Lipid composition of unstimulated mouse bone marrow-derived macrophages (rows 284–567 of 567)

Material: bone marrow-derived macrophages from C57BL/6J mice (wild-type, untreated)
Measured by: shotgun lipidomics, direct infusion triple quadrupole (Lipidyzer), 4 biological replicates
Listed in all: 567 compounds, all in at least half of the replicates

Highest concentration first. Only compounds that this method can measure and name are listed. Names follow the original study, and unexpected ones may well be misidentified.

PC 16:0/12:0
DG 18:1_20:1
TG 18:1_34:2
LPE 16:1
PC 20:0/16:1
PE 17:0/16:1; seen in 3 of 4
DG 14:0_16:0
PC 18:1/14:1
LPC 20:3
DG 16:0_20:3
LPC 17:0
PE P-14:0/18:1
TG 16:0_35:1
DG 18:1_22:4
DG 18:0_18:2
PE O-18:0/18:0
DG 16:1_18:0
TG 20:1_34:1
TG 16:0_35:2
LPE 20:3
TG 16:1_34:1
DG 16:0_18:2
TG 18:1_33:1
TG 16:0_32:1
PE 16:0/17:0; seen in 3 of 4
TG 18:1_38:2
PE P-18:1/18:3; seen in 3 of 4
TG 18:1_35:1
TG 18:0_32:1
PE O-16:0/22:2
CE 20:3
TG 16:0_34:2
Cer 18:1;O2/20:0
PE 18:2/22:4
PE 18:1/22:1
PE 18:1/18:3; seen in 3 of 4
DG 18:1_20:2
PE 18:2/18:2
Cer 18:0;O2/22:0
PC 14:0/20:1; seen in 2 of 4
CE 22:6
TG 16:0_38:2
TG 16:0_33:1
CE 20:1
TG 16:0_33:0
TG 16:1_36:1
PE O-16:0/18:0
TG 16:1_34:0
TG 18:0_34:2
PC 18:0/12:0; seen in 2 of 4
TG 20:1_34:0
TG 18:0_36:0
TG 18:1_33:0
PC 17:0/20:3; seen in 2 of 4
TG 16:0_38:1
PE 18:1/22:2
PC 18:0/18:3; seen in 2 of 4
LPE 18:2
CE 22:5
DG 16:0_22:5
LPC 20:1
PE O-18:0/22:1
TG 16:1_36:2
PE 18:2/20:1
DG 18:1_22:6
CE 22:4
DG 16:0_22:6
TG 18:2_35:2
PE 18:2/20:2
CE 14:0
TG 20:1_36:1
LPE 17:0
TG 20:1_36:2
TG 18:0_38:2
LPC 15:0
TG 20:1_32:0
CE 20:2
Cer 18:0;O2/18:1
LPC 20:2
TG 16:0_35:0
LPE 20:1
DG 18:0_22:6
PE 16:0/22:1
PE 16:0/22:2
DG 14:0_16:1
LPC 14:0
HexCer with a 26:1 acyl chain
TG 18:0_33:1
LPE 20:2
TG 16:1_32:0
TG 18:1_30:0
TG 18:0_33:0
PE O-18:0/22:2
TG 18:0_35:1
PE 18:0/14:0
FA 18:4
TG 18:1_38:3
TG 18:1_36:3
TG 20:4_36:1
TG 18:0_38:4
TG 16:0_36:7
TG 18:0_38:3
DG 15:0_18:1
TG 14:0_34:1
HexCer with a 26:0 acyl chain
PE 18:0/14:1
TG 17:0_34:1
PE 17:0/22:4; seen in 2 of 4
TG 16:0_38:3
CE 24:1
TG 18:1_38:4
TG 18:0_36:3
CE 17:0
PE 17:0/18:2; seen in 2 of 4
DG 18:1_22:5
TG 16:0_30:0
TG 18:0_30:0
CE 15:0
TG 18:1_31:0
TG 14:0_36:1
DG 16:1_16:1
TG 16:0_36:3
TG 18:2_34:1
TG 22:6_34:1
TG 20:3_36:1
TG 20:4_36:0
TG 16:0_31:0
TG 14:0_34:0
TG 16:0_37:2
TG 20:2_34:1
PE 14:0/20:4; seen in 2 of 4
TG 20:4_34:0
TG 18:0_38:5
TG 16:0_38:4
TG 16:1_36:0
TG 18:2_36:1
TG 18:1_35:0
TG 18:1_37:2
CE 20:5
TG 22:6_36:1
TG 18:1_38:5
TG 16:0_37:1
Cer 18:1;O2/26:1
TG 20:3_34:0
CE 24:0; seen in 3 of 4
TG 14:0_36:2
TG 18:0_31:0
DG 20:0_20:0
TG 22:5_34:1
TG 20:3_34:1
CE 20:0
TG 20:4_34:1
Hex2Cer 22:0; seen in 2 of 4
TG 17:0_34:0
TG 22:6_34:0
TG 20:0_34:1
TG 18:2_34:0
TG 22:5_36:1
TG 17:0_36:1
TG 22:5_34:0
TG 20:2_34:0
TG 16:0_40:5
TG 18:1_40:5
LPE 22:5
TG 18:2_36:2
TG 15:0_34:1
TG 16:0_38:5
TG 14:0_32:0
TG 18:1_37:1
LPE 15:0
TG 18:0_40:6
TG 22:4_36:2
TG 20:2_36:1
TG 17:0_32:0
TG 22:6_36:2
TG 20:4_36:2
TG 16:1_32:1
TG 18:1_40:6
Cer 18:1;O2/14:0; seen in 3 of 4
TG 16:0_40:6
TG 17:0_36:2
TG 15:0_36:2
TG 20:1_32:1
PE 16:0/18:3; seen in 2 of 4
CE 22:1
TG 20:2_36:2
TG 16:0_38:0
TG 16:1_34:2
Cer 18:0;O2/18:0; seen in 2 of 4
TG 16:1_33:1
TG 18:1_38:0
TG 15:0_36:1
TG 16:1_35:1
CE 18:3
TG 20:2_32:0
TG 16:1_38:2
CE 22:2; seen in 3 of 4
TG 14:0_36:0
TG 18:1_37:4
TG 22:5_36:2
TG 18:2_32:0
TG 22:6_32:0
TG 18:1_40:4
TG 18:0_36:4
TG 20:3_36:2
TG 15:0_34:0
TG 16:0_40:4
TG 20:1_34:2
TG 18:1_40:2
TG 18:1_36:4
TG 22:5_32:0
TG 22:4_34:1
TG 20:3_32:0
TG 16:1_33:0
TG 20:0_32:0
TG 16:0_40:2
TG 20:0_36:2
TG 16:0_40:1
TG 20:4_36:4
TG 18:1_32:2
TG 22:6_33:1
TG 20:4_32:0
TG 22:4_34:0
TG 18:2_36:0
TG 17:0_30:0
TG 16:0_37:3
TG 15:0_40:7
TG 18:1_31:1
TG 18:1_37:3; seen in 3 of 4
TG 15:0_32:0
TG 12:0_24:0; seen in 3 of 4
TG 16:0_37:0
TG 20:4_38:4
TG 18:1_40:1; seen in 3 of 4
TG 16:0_40:7
TG 14:1_36:1
Cer 18:1;O2/18:1; seen in 2 of 4
TG 17:0_32:1
TG 18:1_38:6
TG 14:0_35:1; seen in 3 of 4
TG 16:0_38:6
TG 16:0_31:1
TG 18:1_40:7
TG 16:1_35:2; seen in 3 of 4
TG 16:0_33:2
TG 16:0_30:1
TG 16:0_40:3; seen in 3 of 4
TG 18:1_30:1
TG 14:0_32:1
TG 18:0_32:2
TG 16:0_32:2
DG 16:1_20:4; seen in 2 of 4
TG 14:0_34:2
TG 20:1_36:3; seen in 3 of 4
TG 18:1_38:7; seen in 3 of 4
TG 20:5_36:2
LPE 22:4; seen in 2 of 4
TG 14:0_38:2; seen in 3 of 4
TG 16:1_31:0; seen in 3 of 4
TG 14:0_33:1; seen in 3 of 4
TG 18:0_38:6; seen in 3 of 4
TG 20:1_30:0; seen in 3 of 4
TG 18:0_40:7
TG 18:1_37:0; seen in 3 of 4
TG 16:1_36:3; seen in 3 of 4
TG 20:4_38:2; seen in 3 of 4
TG 18:0_30:1; seen in 3 of 4
TG 20:2_32:1; seen in 3 of 4
TG 16:1_38:4; seen in 3 of 4
TG 16:1_38:3; seen in 2 of 4
TG 16:0_36:4; seen in 2 of 4
TG 16:1_30:0; seen in 2 of 4
TG 18:1_34:3; seen in 2 of 4
TG 16:1_36:7; seen in 2 of 4
TG 20:4_38:3; seen in 2 of 4
TG 18:2_34:2; seen in 2 of 4
TG 17:0_34:2; seen in 2 of 4
TG 20:2_34:2; seen in 2 of 4
TG 15:0_34:2; seen in 2 of 4
TG 16:0_34:3; seen in 2 of 4
TG 16:0_40:8; seen in 2 of 4
TG 18:2_35:1; seen in 2 of 4
TG 20:4_38:5; seen in 2 of 4
TG 20:0_32:1; seen in 2 of 4